Title: Oryza sativa Os06g0728600 protein (Os06g0728600)

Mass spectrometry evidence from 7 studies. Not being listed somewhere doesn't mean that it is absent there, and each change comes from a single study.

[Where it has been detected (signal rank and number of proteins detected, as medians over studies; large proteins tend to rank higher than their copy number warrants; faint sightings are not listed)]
• cultured cells — rank 740 of 1900 (1 study)
• seedling — rank 1400 of 4200 (1 study)
• shoot — rank 1700 of 4300 (1 study)
• shoot (Oryza sativa with Rhizoctonia solani) — rank 1700 of 4300 (1 study)
• leaf — rank 2400 of 7500 (3 studies, 1500 to 5300)

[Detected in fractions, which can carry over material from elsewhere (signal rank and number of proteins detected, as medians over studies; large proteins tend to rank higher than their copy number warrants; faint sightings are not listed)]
• leaf sheath, plasma membrane — rank 260 of 1900 (1 study)
• shoot, extracellular vesicles (Oryza sativa with Rhizoctonia solani) — rank 410 of 3300 (1 study)
• shoot, extracellular vesicles — rank 490 of 3900 (1 study)